# TGOLN2 Trans-Golgi network integral membrane protein 2 in Homo sapiens (entries 1 to 255 of 766)

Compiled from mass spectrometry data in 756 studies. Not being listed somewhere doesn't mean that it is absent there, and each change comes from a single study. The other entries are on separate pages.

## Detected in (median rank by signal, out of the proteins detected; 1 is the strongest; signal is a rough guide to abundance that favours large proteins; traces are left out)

- MCF7 and T47D cells | rank 500 of 7400 (1 study)
- cord blood plasma | rank 81 of 150 (1 study)
- MDA-MB-435 cells | rank 360 of 2000 (1 study)
- HLE-B3 cells | rank 560 of 4600 (1 study)
- ABC-1 cells | rank 500 of 3300 (1 study)
- mammary xenograft tumor (Homo sapiens with Mus musculus) | rank 790 of 8100 (1 study)
- 1BR3-hTERT cells | rank 800 of 7400 (1 study)
- metastatic pancreatic ductal adenocarcinoma tumor | rank 870 of 7000 (1 study)
- NCI-H929 cells | rank 970 of 8500 (1 study)
- tumor | rank 870 of 6200 (1 study)
- foreskin fibroblasts | rank 790 of 4900 (2 studies, 740 to 840)
- cerebrospinal fluid | rank 340 of 860 (23 studies, middle half 210 to 390)
- RERF-LC-KJ cells | rank 670 of 3300 (1 study)
- pancreatic neuroendocrine neoplasm | rank 1000 of 7000 (1 study)
- bronchoalveolar lavage fluid (Homo sapiens with Severe acute respiratory syndrome coronavirus 2) | rank 320 of 720 (1 study)
- Panc 10.05 cells | rank 920 of 5500 (1 study)
- synovial membrane | rank 1000 of 7000 (1 study)
- mesangial cells | rank 1100 of 6800 (1 study)
- bone marrow plasma cells | rank 930 of 4900 (2 studies, 780 to 1100)
- testis | rank 1000 of 5700 (1 study)
- dermal fibroblasts | rank 980 of 5300 (8 studies, middle half 780 to 1400)
- liver spheroids | rank 1100 of 5900 (1 study)
- ovarian clear cell carcinoma cells | rank 1100 of 6100 (1 study)
- K029A cells | rank 1100 of 6600 (1 study)
- intestine | rank 650 of 2200 (1 study)
- uterine fluid | rank 700 of 2400 (1 study)
- KMS-34 cells | rank 980 of 4700 (1 study)
- RCC4 cells | rank 1200 of 6300 (1 study)
- kidney tubular epithelial cells | rank 1500 of 9200 (1 study)
- chorionic villus | rank 400 of 680 (1 study)
- vitreous humor | rank 390 of 640 (1 study)
- HFFF2 cells | rank 1300 of 6700 (1 study)
- urothelial cells (Homo sapiens with BK polyomavirus) | rank 1400 of 7500 (1 study)
- urothelial cells | rank 1400 of 7500 (1 study)
- hepatic stellate cells | rank 1300 of 6400 (1 study)
- BT-20 cells | rank 1500 of 8100 (1 study)
- ARPE-19 cells | rank 1500 of 8300 (1 study)
- AsPC-1 cells | rank 1400 of 6700 (1 study)
- luminal progenitor cells | rank 1300 of 5800 (1 study)
- urine | rank 660 of 1500 (7 studies, 270 to 1400)
- LM2 cells | rank 1500 of 7400 (1 study)
- iPSC-derived cardioids | rank 1200 of 4600 (1 study)
- Mono-Mac-6 cells | rank 1300 of 6000 (1 study)
- mesenchymal stem cells | rank 1400 of 6300 (3 studies, 1100 to 2000)
- fibroblasts (Homo sapiens with Human betaherpesvirus 5) | rank 1500 of 6900 (1 study)
- cytotrophoblast progenitor cells | rank 960 of 2900 (1 study)
- KM12L4a cells | rank 1300 of 5600 (1 study)
- valve interstitial cells | rank 1600 of 7600 (1 study)
- Panc-1 cells | rank 1400 of 6200 (6 studies, 810 to 4000)
- Ishikawa cells | rank 1500 of 6800 (1 study)
- naive pluripotent stem cells | rank 1200 of 4300 (1 study)
- iPSC-derived retinal pigment epithelium | rank 1600 of 7600 (1 study)
- MNT-1 cells | rank 1400 of 5800 (2 studies, 800 to 2000)
- CHME3 cells | rank 1100 of 3800 (1 study)
- differentiated neural progenitor cells | rank 1400 of 5900 (1 study)
- renal proximal tubular epithelial cells | rank 1600 of 7500 (1 study)
- pancreatic tumor | rank 1700 of 8200 (2 studies)
- LX-2 cells | rank 1600 of 7300 (2 studies, 1200 to 2000)
- amniotic fluid cells | rank 790 of 1800 (3 studies, 690 to 1900)
- renal proximal tubular epithelial cells (Homo sapiens with BK polyomavirus) | rank 1600 of 7500 (1 study)
- proximal tubular epithelial cells | rank 1500 of 6400 (1 study)
- fibroblasts (Homo sapiens with Murine respirovirus) | rank 1700 of 7300 (1 study)
- prostate tumor xenograft | rank 760 of 1500 (1 study)
- aortic endothelial cells | rank 1500 of 6100 (2 studies, 1100 to 2000)
- iris | rank 1000 of 2800 (1 study)
- colon submucosa/wall | rank 1100 of 3000 (1 study)
- Huh7 cells (Homo sapiens with MERS coronavirus) | rank 1700 of 6900 (1 study)
- bronchoalveolar lavage fluid | rank 610 of 910 (3 studies, 490 to 770)
- OCI-AML3 cells | rank 1400 of 5100 (2 studies, 1400 to 1500)
- occipital artery | rank 1300 of 4200 (1 study)
- blood platelets | rank 1200 of 3700 (2 studies, 1100 to 1400)
- AML cells | rank 1600 of 6000 (3 studies, 960 to 1900)
- HPAC cells | rank 1600 of 6100 (1 study)
- HFFF-TERT fibroblasts (Homo sapiens with human cytomegalovirus) | rank 1800 of 7300 (1 study)
- embryoid bodies | rank 1800 of 7200 (1 study)
- bladder cancer cell lines | rank 1400 of 4900 (1 study)
- Flp-In T-REx 293 cells | rank 1900 of 8300 (1 study)
- olfactory mucosa | rank 1200 of 3300 (1 study)
- cardiac endothelial cells | rank 1900 of 8400 (1 study)
- mitral valve | rank 1100 of 3000 (1 study)
- SK-MEL-28 cells | rank 2200 of 11000 (1 study)
- SW1990 cells | rank 1800 of 7000 (1 study)
- T2 cells | rank 1400 of 4700 (1 study)
- temporal artery | rank 1400 of 4200 (1 study)
- Caco-2 cells | rank 1500 of 5200 (5 studies, 1400 to 3900)
- colon goblet cells | rank 1800 of 6800 (1 study)
- liver endothelial cells | rank 2000 of 8400 (1 study)
- OCI-AML2 cells | rank 1700 of 6100 (1 study)
- podocytes | rank 1200 of 2900 (1 study)
- OVCAR-3 cells | rank 2000 of 8700 (2 studies, 1700 to 2400)
- HMC3 cells | rank 2000 of 8100 (2 studies, 1100 to 2800)
- NB4 cells | rank 1700 of 6000 (1 study)
- hTERT-BJ-5ta fibroblasts | rank 1100 of 2300 (1 study)
- HFFF-TERT fibroblasts | rank 1800 of 6900 (2 studies, 920 to 2800)
- cultured breast cell line | rank 1900 of 6900 (1 study)
- iPSC-derived neural cells | rank 2100 of 8300 (1 study)
- iPSC-derived astrocytes (Homo sapiens with JC polyomavirus) | rank 2000 of 7600 (1 study)
- pleura | rank 1700 of 5500 (1 study)
- HUVEC | rank 2100 of 8500 (3 studies, 1800 to 3300)
- MCF7-TR cells | rank 830 of 1300 (1 study)
- cancer-associated fibroblasts | rank 1900 of 6400 (1 study)
- H460 cells | rank 1300 of 3000 (1 study)
- embryonic stem cells | rank 2200 of 9000 (3 studies, 750 to 2700)
- 3D bone model | rank 1400 of 3300 (1 study)
- fibroblasts | rank 1900 of 6800 (5 studies, 1200 to 3000)
- DKFZ-BT66 cells | rank 1800 of 5700 (1 study)
- blood outgrowth endothelial cells | rank 2200 of 8300 (1 study)
- AC16 cells | rank 1900 of 6500 (2 studies, 1900 to 2000)
- lung endothelial cells | rank 2200 of 8500 (1 study)
- coronary artery smooth muscle cells | rank 1500 of 3600 (2 studies, 1400 to 1500)
- GSC456 glioblastoma stem cells | rank 2000 of 7000 (1 study)
- liver metastasis | rank 2100 of 7000 (1 study)
- JJN-3 cells | rank 2300 of 8400 (1 study)
- SGBS preadipocytes | rank 1300 of 2600 (1 study)
- SNU-C5 cells (Homo sapiens with Escherichia coli) | rank 2300 of 9100 (1 study)
- PL-21 cells | rank 1900 of 5700 (1 study)
- peripheral blood mononuclear cells | rank 2000 of 6300 (3 studies, 1700 to 2200)
- granulosa cells | rank 1700 of 4600 (3 studies, 1500 to 2100)
- MDA-MB-231 cells | rank 1800 of 5300 (18 studies, middle half 1400 to 2600)
- Calu-3 cells | rank 2100 of 7400 (2 studies, 1700 to 2600)
- COR-L24 cells | rank 2300 of 8500 (1 study)
- HFFF-TERT fibroblasts (Homo sapiens with Vaccinia virus) | rank 2100 of 6900 (2 studies, 980 to 3200)
- PNT1A cells | rank 1800 of 5300 (1 study)
- MM6 cells | rank 1900 of 5900 (1 study)
- Merkel cell carcinoma xenograft tumor (Homo sapiens with Mus musculus) | rank 2600 of 11000 (1 study)
- Ewing sarcoma cells | rank 2200 of 7300 (1 study)
- NALM-6 cells | rank 2300 of 8100 (1 study)
- NB1 cells | rank 2300 of 8300 (2 studies, 1400 to 3300)
- A549-ACE2 cells | rank 2000 of 6000 (2 studies, 1400 to 2600)
- kidney endothelial cells | rank 2400 of 8500 (1 study)
- brain endothelial cells | rank 2400 of 8500 (1 study)
- SNU-C5 cells | rank 2300 of 8000 (1 study)
- Huh7 cells (Homo sapiens with Severe acute respiratory syndrome coronavirus 2) | rank 2000 of 5900 (2 studies, 1700 to 2300)
- NCI-H2030 cells | rank 2000 of 5600 (2 studies, 1900 to 2000)
- Caco-2 cells (Homo sapiens with Severe acute respiratory syndrome coronavirus 2) | rank 1900 of 5100 (4 studies, 1300 to 2800)
- NCI-H1568 cells | rank 2200 of 7200 (1 study)
- PLB-985 cells | rank 2000 of 5900 (1 study)
- pancreatic stellate cells | rank 1700 of 4200 (1 study)
- AMO-1 cells | rank 1900 of 5300 (1 study)
- RKO cells | rank 2200 of 7100 (4 studies, 680 to 2600)
- OV231 cells | rank 2300 of 7200 (1 study)
- DAOY cells | rank 2200 of 7000 (1 study)
- glioblastoma cells | rank 2500 of 8700 (2 studies, 2400 to 2600)
- CD4+ CAR-T cells | rank 1900 of 5100 (1 study)
- HT-29 cells | rank 2300 of 7100 (6 studies, 140 to 5000)
- SaOS-2 cells | rank 2000 of 5400 (2 studies, 1600 to 2300)
- HepAD38 cells | rank 1800 of 4400 (1 study)
- ERα-CALUX cells | rank 1900 of 4700 (1 study)
- BeWo b30 cells | rank 1700 of 4000 (1 study)
- HAP1 cells | rank 2300 of 7100 (3 studies, 2200 to 2500)
- PSN1 cells | rank 2600 of 8900 (1 study)
- SKM-1 cells | rank 2100 of 6000 (1 study)
- BLM cells | rank 2400 of 7700 (1 study)
- TEX cells | rank 2200 of 6800 (1 study)
- SNU-423 cells | rank 2200 of 6600 (1 study)
- T24 cells | rank 2100 of 5700 (3 studies, 1100 to 3100)
- A-498 cells | rank 2400 of 7400 (1 study)
- liver sinusoidal endothelial cells | rank 2300 of 6800 (1 study)
- THP-1 cells | rank 2200 of 6000 (11 studies, middle half 1500 to 3000)
- induced hepatocytes | rank 2100 of 5900 (1 study)
- retinal pigment epithelium | rank 2400 of 7100 (1 study)
- bile duct | rank 1900 of 4600 (1 study)
- HepG2 cells | rank 2100 of 5800 (19 studies, middle half 1600 to 2700)
- pancreatic cancer cells | rank 2200 of 6300 (3 studies, 1900 to 3500)
- WM239A cells | rank 2400 of 7200 (1 study)
- lymphoblastoid cells | rank 1700 of 3600 (2 studies, 1300 to 2100)
- THP-1 cells (Homo sapiens with Mycobacterium marinum) | rank 1600 of 3100 (1 study)
- GAMG cells | rank 2400 of 7400 (1 study)
- BT-549 cells | rank 2400 of 7000 (3 studies, 2200 to 3400)
- Ramos cells | rank 2400 of 6800 (1 study)
- colon | rank 2000 of 4600 (4 studies, 1600 to 2500)
- RPE1 cells | rank 2100 of 5100 (2 studies, 1900 to 2200)
- OCI-Ly1 cells | rank 2600 of 7900 (1 study)
- RPMI 8226 cells | rank 2000 of 4900 (1 study)
- iPSC-derived neuronal cells | rank 2500 of 7600 (1 study)
- MEL202 R625G-DEG cells | rank 2600 of 7900 (1 study)
- N/TERT-1 keratinocytes | rank 2400 of 6900 (1 study)
- SIG-M5 cells | rank 2200 of 5800 (1 study)
- blood neutrophils | rank 1700 of 3400 (4 studies, 1100 to 2700)
- Huh7 cells (Homo sapiens with SARS coronavirus) | rank 2400 of 6500 (1 study)
- KBM-7 cells | rank 2600 of 7500 (1 study)
- HSMM-C3 cells | rank 1900 of 4100 (1 study)
- Hs 578T cells | rank 2200 of 5800 (1 study)
- pancreatic islets | rank 2000 of 4700 (3 studies, 1200 to 3900)
- hepatocytes | rank 1900 of 4300 (6 studies, 1500 to 2600)
- kidney cortex | rank 2000 of 4600 (2 studies)
- neutrophils | rank 1600 of 2900 (3 studies, 390 to 1800)
- HFFF-TERT fibroblasts (Homo sapiens with Human betaherpesvirus 5) | rank 2500 of 7000 (2 studies, 1600 to 3400)
- ovarian tumor | rank 2600 of 7300 (3 studies, 2500 to 3600)
- AC16 cells (Homo sapiens with Severe acute respiratory syndrome coronavirus 2) | rank 2000 of 4400 (1 study)
- LPS141 cells | rank 2400 of 6600 (1 study)
- skeletal muscle fibers | rank 1500 of 2400 (1 study)
- VCaP cells | rank 2400 of 6300 (2 studies, 2000 to 2800)
- microglia | rank 2600 of 7200 (1 study)
- SK-N-SH cells (Homo sapiens with Severe acute respiratory syndrome coronavirus 2) | rank 2100 of 4600 (1 study)
- A549-ACE2 cells (Homo sapiens with Severe acute respiratory syndrome coronavirus 2) | rank 2400 of 6000 (2 studies, 1900 to 2800)
- colorectal cancer organoids | rank 2400 of 6200 (3 studies, 1900 to 3800)
- Calu-3 cells (Homo sapiens with Severe acute respiratory syndrome coronavirus 2) | rank 2600 of 7400 (3 studies, 2400 to 3200)
- umbilical vein endothelial cells | rank 1800 of 3500 (2 studies, 1100 to 2500)
- A549 cells | rank 2500 of 6400 (20 studies, middle half 1500 to 3200)
- ML-2 cells | rank 2400 of 5800 (1 study)
- aortic valve | rank 1900 of 3800 (1 study)
- H441 cells | rank 2700 of 7600 (3 studies, 1000 to 4700)
- A549 cells (Homo sapiens with Influenza A virus) | rank 2900 of 8600 (3 studies, 1800 to 4900)
- hTERT RPE-1 cells | rank 2700 of 7800 (2 studies, 2300 to 3200)
- RD cells | rank 2700 of 7700 (2 studies, 2700 to 2800)
- SK-BR-3 cells | rank 2400 of 5700 (2 studies, 1800 to 2900)
- HFF-1 cells | rank 2300 of 5400 (3 studies, 1700 to 2500)
- brown adipocytes | rank 1700 of 3100 (1 study)
- OVCAR-8 cells | rank 2500 of 6300 (2 studies, 1500 to 3500)
- A375R cells | rank 2400 of 5600 (1 study)
- myoblasts (Homo sapiens with Zika virus) | rank 1800 of 3300 (1 study)
- lung | rank 2400 of 5800 (5 studies, 410 to 4100)
- placenta barrier model | rank 2700 of 7000 (1 study)
- HFFF2 cells (Homo sapiens with Human betaherpesvirus 5) | rank 2600 of 6800 (1 study)
- skin | rank 1900 of 3400 (3 studies, 590 to 2000)
- 293T cells | rank 2800 of 7600 (1 study)
- MCF-7 cells | rank 2700 of 7000 (14 studies, middle half 2600 to 2900)
- KM12C cells | rank 2600 of 6800 (1 study)
- cholangiocytes | rank 2800 of 7500 (1 study)
- HCCLM3 cells | rank 2500 of 5800 (1 study)
- SW480 cells | rank 2800 of 7400 (6 studies, 1700 to 5500)
- myoblasts | rank 1900 of 3400 (1 study)
- C3A cells | rank 1900 of 3400 (1 study)
- stem cell-derived islets | rank 2200 of 4700 (1 study)
- A375 cells | rank 2500 of 6100 (11 studies, middle half 1700 to 3300)
- 22Rv1 cells | rank 2400 of 5200 (5 studies, 1900 to 3200)
- PEO1 cells | rank 2600 of 6300 (1 study)
- Huh7 cells | rank 2800 of 7400 (9 studies, middle half 1600 to 4200)
- hCMEC/D3 cells | rank 2400 of 5500 (2 studies, 2100 to 2800)
- prostate cancer organoids | rank 2800 of 7100 (1 study)
- dermal microvascular endothelial cells | rank 2700 of 6700 (2 studies, 1600 to 3800)
- keratinocytes | rank 2100 of 4100 (2 studies)
- SK-N-SH cells | rank 1900 of 3300 (1 study)
- 293T cells (Homo sapiens with Severe acute respiratory syndrome coronavirus 2) | rank 2900 of 7600 (1 study)
- SK-OV-3 cells | rank 2100 of 3900 (1 study)
- kidney | rank 2200 of 4500 (3 studies, 1300 to 2800)
- A549 cells (Homo sapiens with Severe acute respiratory syndrome coronavirus 2) | rank 2300 of 4500 (3 studies, 1800 to 2800)
- HL-60 cells | rank 2600 of 5800 (2 studies, 1700 to 3400)
- colorectal tumor | rank 2800 of 7000 (2 studies, 2400 to 3200)
- platelets | rank 2000 of 3500 (3 studies, 1600 to 2100)
- endothelial colony forming cells | rank 3100 of 8300 (1 study)
- colon mucosa | rank 2300 of 4600 (2 studies, 1600 to 3000)
- KURAMOCHI cells | rank 2400 of 5100 (1 study)
- RH36 cells | rank 2200 of 4300 (1 study)
- MV4-11 cells | rank 2800 of 7000 (4 studies, 2200 to 3400)
- craniopharyngioma | rank 2400 of 5300 (1 study)
- Hep3B2.1-7 cells | rank 2700 of 6600 (1 study)
- cerebral cortex | rank 2700 of 6200 (2 studies, 2500 to 2800)
- THP-1 macrophages | rank 2400 of 5200 (6 studies, 1500 to 3200)
- hESC-derived organoids | rank 2900 of 7200 (1 study)
- MIA PaCa-2 cells | rank 2700 of 6100 (7 studies, 1300 to 3400)
- MFM223 and MDA-MB-231 cells | rank 2800 of 6900 (1 study)
- liver | rank 2400 of 4900 (11 studies, middle half 2100 to 2800)
- A549-ACE2 cells (Homo sapiens with Severe acute respiratory syndrome-related coronavirus) | rank 2600 of 5700 (1 study)